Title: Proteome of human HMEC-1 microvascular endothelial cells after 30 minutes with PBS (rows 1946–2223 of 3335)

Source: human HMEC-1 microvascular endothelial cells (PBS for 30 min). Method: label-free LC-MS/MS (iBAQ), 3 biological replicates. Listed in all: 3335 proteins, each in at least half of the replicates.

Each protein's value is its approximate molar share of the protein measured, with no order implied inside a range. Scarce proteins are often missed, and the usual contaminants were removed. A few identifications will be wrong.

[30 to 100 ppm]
gene	description
HSPA14	Heat shock 70 kDa protein 14
HTRA1	Serine protease HTRA1

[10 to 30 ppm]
symbol	protein
ABCF2	ATP-binding cassette sub-family F member 2
ACSF2	Medium-chain acyl-CoA ligase ACSF2, mitochondrial
ACSS2	Acetyl-coenzyme A synthetase, cytoplasmic
ALKBH5	RNA demethylase ALKBH5
AP3D1	AP-3 complex subunit delta-1
APIP	Methylthioribulose-1-phosphate dehydratase
APOBEC3C	DNA dC->dU-editing enzyme APOBEC-3C
ARFGAP3	ADP-ribosylation factor GTPase-activating protein 3
ARHGEF2	Rho guanine nucleotide exchange factor 2
ARHGEF7	Rho guanine nucleotide exchange factor 7
ARL2BP	ADP-ribosylation factor-like protein 2-binding protein
ARMC1	Armadillo repeat-containing protein 1
ASDURF	ASNSD1 upstream open reading frame protein
ATG5	Autophagy protein 5
ATP6AP2	Renin receptor
ATP6V1C1	V-type proton ATPase subunit C 1
ATP6V1D	V-type proton ATPase subunit D
AXL	Tyrosine-protein kinase receptor UFO
BCAS2	Pre-mRNA-splicing factor SPF27
BCL2L13	Bcl-2-like protein 13
BIN1	Myc box-dependent-interacting protein 1
BPNT2	Golgi-resident adenosine 3',5'-bisphosphate 3'-phosphatase
BRIX1	Ribosome biogenesis protein BRX1 homolog
BYSL	Bystin
C11orf54	Ester hydrolase C11orf54
CAMK1	Calcium/calmodulin-dependent protein kinase type 1
CASP7	Caspase-7
CCDC43	Coiled-coil domain-containing protein 43
CCNB1	G2/mitotic-specific cyclin-B1
CD276	CD276 antigen
CD58	Lymphocyte function-associated antigen 3
CDA	Cytidine deaminase
CDC34	Ubiquitin-conjugating enzyme E2 R1
CDCA3	Cell division cycle-associated protein 3
CDH2	Cadherin-2
CELF1	CUGBP Elav-like family member 1
CHERP	Calcium homeostasis endoplasmic reticulum protein
CHMP3	Charged multivesicular body protein 3
CHTOP	Chromatin target of PRMT1 protein
CIAO1	Probable cytosolic iron-sulfur protein assembly protein CIAO1
CIP2A	Protein CIP2A
CLPTM1	Putative lipid scramblase CLPTM1
CLTB	Clathrin light chain B
CLUH	Clustered mitochondria protein homolog
COASY	Bifunctional coenzyme A synthase
COMMD2	COMM domain-containing protein 2
COMMD3	COMM domain-containing protein 3
COPS7B	COP9 signalosome complex subunit 7b
COX5A	Cytochrome c oxidase subunit 5A, mitochondrial
CWC27	Spliceosome-associated protein CWC27 homolog
DARS2	Aspartate--tRNA ligase, mitochondrial
DCUN1D1	DCN1-like protein 1
DDX23	Probable ATP-dependent RNA helicase DDX23
DGKA	Diacylglycerol kinase alpha
DHCR24	Delta(24)-sterol reductase
DHCR7	7-dehydrocholesterol reductase
DIS3	Exosome complex exonuclease RRP44
DNAJC17	DnaJ homolog subfamily C member 17
DNAJC2	DnaJ homolog subfamily C member 2
EBNA1BP2	Probable rRNA-processing protein EBP2
EFEMP1	EGF-containing fibulin-like extracellular matrix protein 1
EIF2B2	Translation initiation factor eIF2B subunit beta
EIF2B4	Translation initiation factor eIF2B subunit delta
EIF2B5	Translation initiation factor eIF2B subunit epsilon
EMC2	ER membrane protein complex subunit 2
EML4	Echinoderm microtubule-associated protein-like 4
ENO2	Gamma-enolase
EPN2	Epsin-2
EPS15	Epidermal growth factor receptor substrate 15
EPS15L1	Epidermal growth factor receptor substrate 15-like 1
ERAP1	Endoplasmic reticulum aminopeptidase 1
ERC1	ELKS/Rab6-interacting/CAST family member 1
ETHE1	Persulfide dioxygenase ETHE1, mitochondrial
EXOSC2	Exosome complex component RRP4
EXOSC4	Exosome complex component RRP41
FAHD1	Oxaloacetate tautomerase FAHD1, mitochondrial
FAM114A1	Protein NOXP20
FBXO22	F-box only protein 22
FECH	Ferrochelatase, mitochondrial
FKBP14	Peptidyl-prolyl cis-trans isomerase FKBP14
FRG1	Protein FRG1
FXN	Frataxin, mitochondrial
GABARAPL2	Gamma-aminobutyric acid receptor-associated protein-like 2
GAPVD1	GTPase-activating protein and VPS9 domain-containing protein 1
GATD1	Glutamine amidotransferase-like class 1 domain-containing protein 1
GCDH	Glutaryl-CoA dehydrogenase, mitochondrial
GCN1	Stalled ribosome sensor GCN1
GDF15	Growth/differentiation factor 15
GFM1	Elongation factor G, mitochondrial
GINS2	DNA replication complex GINS protein PSF2
GINS3	DNA replication complex GINS protein PSF3
GMPPA	Mannose-1-phosphate guanylyltransferase regulatory subunit alpha
GNA13	Guanine nucleotide-binding protein subunit alpha-13
GOLPH3	Golgi phosphoprotein 3
GOSR2	Golgi SNAP receptor complex member 2
GPD2	Glycerol-3-phosphate dehydrogenase, mitochondrial
GPX8	Probable glutathione peroxidase 8
GSK3B	Glycogen synthase kinase-3 beta
GTPBP1	GTP-binding protein 1
GTPBP4	GTP-binding protein 4
HDGFL3	Hepatoma-derived growth factor-related protein 3
HDHD2	Haloacid dehalogenase-like hydrolase domain-containing protein 2
HEBP2	Heme-binding protein 2
HIBCH	3-hydroxyisobutyryl-CoA hydrolase, mitochondrial
HIGD1A/HIGD1C	HIG1 domain family member 1A, mitochondrial
HIGD2A	HIG1 domain family member 2A, mitochondrial
HK1	Hexokinase-1
HLA-C	HLA class I histocompatibility antigen, C alpha chain
HMBS	Porphobilinogen deaminase
HMGCL	Hydroxymethylglutaryl-CoA lyase, mitochondrial
HMMR	Hyaluronan mediated motility receptor
HMOX1	Heme oxygenase 1
HRAS	GTPase HRas
HSD17B11	Estradiol 17-beta-dehydrogenase 11
HUWE1	E3 ubiquitin-protein ligase HUWE1
IGF2BP1	Insulin-like growth factor 2 mRNA-binding protein 1
IGFBP7	Insulin-like growth factor-binding protein 7
IPO4	Importin-4
KANK2	KN motif and ankyrin repeat domain-containing protein 2
LAMP2	Lysosome-associated membrane glycoprotein 2
LARP4	La-related protein 4
LIG1	DNA ligase 1
LLGL1	Lethal(2) giant larvae protein homolog 1
LOXL2	Lysyl oxidase homolog 2
LPCAT1	Lysophosphatidylcholine acyltransferase 1
LSM4	U6 snRNA-associated Sm-like protein LSm4
MAK16	Protein MAK16 homolog
MAN2C1	Alpha-mannosidase 2C1
MAP1S	Microtubule-associated protein 1S
MAP2K4	Dual specificity mitogen-activated protein kinase kinase 4
MAPRE2	Microtubule-associated protein RP/EB family member 2
MMP14	Matrix metalloproteinase-14
MRE11	Double-strand break repair protein MRE11
MRPL23	Large ribosomal subunit protein uL23m
MRPL53	Large ribosomal subunit protein mL53
MRPL54	Large ribosomal subunit protein mL54
MRPS11	Small ribosomal subunit protein uS11m
MRPS23	Small ribosomal subunit protein mS23
MRPS25	Small ribosomal subunit protein mS25
MRPS30	Large ribosomal subunit protein mL65
MTCL2	Microtubule cross-linking factor 2
NCSTN	Nicastrin
NDC80	Kinetochore protein NDC80 homolog
NDUFS1	NADH-ubiquinone oxidoreductase 75 kDa subunit, mitochondrial
NDUFS6	NADH dehydrogenase [ubiquinone] iron-sulfur protein 6, mitochondrial
NELFB	Negative elongation factor B
NEU1	Sialidase-1
NHEJ1	Non-homologous end-joining factor 1
NHLRC2	NHL repeat-containing protein 2
NLN	Neurolysin, mitochondrial
NOLC1	Nucleolar and coiled-body phosphoprotein 1
NT5C	5'(3')-deoxyribonucleotidase, cytosolic type
NUBP2	Cytosolic Fe-S cluster assembly factor NUBP2
NUF2	Kinetochore protein Nuf2
NUFIP2	FMR1-interacting protein NUFIP2
NUP107	Nuclear pore complex protein Nup107
NUP205	Nuclear pore complex protein Nup205
NUP43	Nucleoporin Nup43
NUP58	Nucleoporin p58/p45
NUP88	Nuclear pore complex protein Nup88
NXF1	Nuclear RNA export factor 1
OPTN	Optineurin
OVCA2	Esterase OVCA2
PALLD	Palladin
PAXX	Protein PAXX
PDRG1	p53 and DNA damage-regulated protein 1
PELO	Protein pelota homolog
PHAX	Phosphorylated adapter RNA export protein
PHF6	PHD finger protein 6
PIK3C3	Phosphatidylinositol 3-kinase catalytic subunit type 3
PIN4	Peptidyl-prolyl cis-trans isomerase NIMA-interacting 4
PLOD3	Multifunctional procollagen lysine hydroxylase and glycosyltransferase LH3
PLRG1	Pleiotropic regulator 1
POGLUT3	Protein O-glucosyltransferase 3
POLD2	DNA polymerase delta subunit 2
POLDIP2	Polymerase delta-interacting protein 2
POLR2C	DNA-directed RNA polymerase II subunit RPB3
PPIG	Peptidyl-prolyl cis-trans isomerase G
PPIL4	Peptidyl-prolyl cis-trans isomerase-like 4
PPP1CC	Serine/threonine-protein phosphatase PP1-gamma catalytic subunit
PPP1R13L	RelA-associated inhibitor
PPP6R3	Serine/threonine-protein phosphatase 6 regulatory subunit 3
PRPF6	Pre-mRNA-processing factor 6
PSME3IP1	PSME3-interacting protein
PSMG2	Proteasome assembly chaperone 2
PTBP3	Polypyrimidine tract-binding protein 3
PUM1	Pumilio homolog 1
PWP1	Periodic tryptophan protein 1 homolog
PYCR2	Pyrroline-5-carboxylate reductase 2
PYGL	Glycogen phosphorylase, liver form
QRICH1	Transcriptional regulator QRICH1
RAB13	Ras-related protein Rab-13
RAB22A	Ras-related protein Rab-22A
RAB3GAP1	Rab3 GTPase-activating protein catalytic subunit
RABEP1	Rab GTPase-binding effector protein 1
RANBP9	Ran-binding protein 9
RBBP9	Serine hydrolase RBBP9
RBM10	RNA-binding protein 10
RBM17	Splicing factor 45
RBM42	RNA-binding protein 42
RCN1	Reticulocalbin-1
RFC3	Replication factor C subunit 3
RIPK1	Receptor-interacting serine/threonine-protein kinase 1
RMDN1	Regulator of microtubule dynamics protein 1
RNASEH2A	Ribonuclease H2 subunit A
ROCK2	Rho-associated protein kinase 2
RPS4Y1	Small ribosomal subunit protein eS4, Y isoform 1
RRAGC	Ras-related GTP-binding protein C
RTCA	RNA 3'-terminal phosphate cyclase
RTF1	RNA polymerase-associated protein RTF1 homolog
RTN3	Reticulon-3
RUFY1	RUN and FYVE domain-containing protein 1
SACM1L	Phosphatidylinositol-3-phosphatase SAC1
SCYL1	N-terminal kinase-like protein
SEC11A	Signal peptidase complex catalytic subunit SEC11A
SEC23B	Protein transport protein Sec23B
SEC63	Translocation protein SEC63 homolog
SELENOF	Selenoprotein F
SH3KBP1	SH3 domain-containing kinase-binding protein 1
SHCBP1	SHC SH2 domain-binding protein 1
SLC25A24	Mitochondrial adenyl nucleotide antiporter SLC25A24
SLC30A7	Zinc transporter 7
SLC4A1AP	Kanadaptin
SLK	STE20-like serine/threonine-protein kinase
SNAPIN	SNARE-associated protein Snapin
SNRNP40	U5 small nuclear ribonucleoprotein 40 kDa protein
SNW1	SNW domain-containing protein 1
SNX27	Sorting nexin-27
SPARC	SPARC
SPART	Spartin
SRPK1	SRSF protein kinase 1
SRRM1	Serine/arginine repetitive matrix protein 1
SRSF4	Serine/arginine-rich splicing factor 4
SSU72	RNA polymerase II subunit A C-terminal domain phosphatase SSU72
STRN4	Striatin-4
STUB1	E3 ubiquitin-protein ligase CHIP
STXBP1	Syntaxin-binding protein 1
SUPT5H	Transcription elongation factor SPT5
SYNJ2BP	Synaptojanin-2-binding protein
TACC3	Transforming acidic coiled-coil-containing protein 3
TBC1D15	TBC1 domain family member 15
TBCE	Tubulin-specific chaperone E
TBPL1	TATA box-binding protein-like 1
THYN1	Thymocyte nuclear protein 1
TJP1	Tight junction protein 1
TM9SF2	Transmembrane 9 superfamily member 2
TMED2	Transmembrane emp24 domain-containing protein 2
TMEM165	Putative divalent cation/proton antiporter TMEM165
TMEM214	Transmembrane protein 214
TNPO3	Transportin-3
TOM1	Target of Myb1 membrane trafficking protein
TOM1L2	TOM1-like protein 2
TOMM22	Mitochondrial import receptor subunit TOM22 homolog
TOMM40	Mitochondrial import receptor subunit TOM40 homolog
TOMM70	Mitochondrial import receptor subunit TOM70
TOR1A	Torsin-1A
TOR1B	Torsin-1B
TRMT61A	tRNA (adenine(58)-N(1))-methyltransferase catalytic subunit TRMT61A
TSG101	Tumor susceptibility gene 101 protein
TST	Thiosulfate sulfurtransferase
UBA5	Ubiquitin-like modifier-activating enzyme 5
UBFD1	Ubiquitin domain-containing protein UBFD1
UBLCP1	Ubiquitin-like domain-containing CTD phosphatase 1
UQCC2	Ubiquinol-cytochrome c reductase complex assembly factor 2
VAMP2	Vesicle-associated membrane protein 2
VMP1	Vacuole membrane protein 1
VPS16	Vacuolar protein sorting-associated protein 16 homolog
VPS25	Vacuolar protein-sorting-associated protein 25
VPS4A	Vacuolar protein sorting-associated protein 4A
WASHC3	WASH complex subunit 3
WDHD1	WD repeat and HMG-box DNA-binding protein 1
WDR12	Ribosome biogenesis protein WDR12
XPO5	Exportin-5
XPO7	Exportin-7
XPOT	Exportin-T
ZMPSTE24	CAAX prenyl protease 1 homolog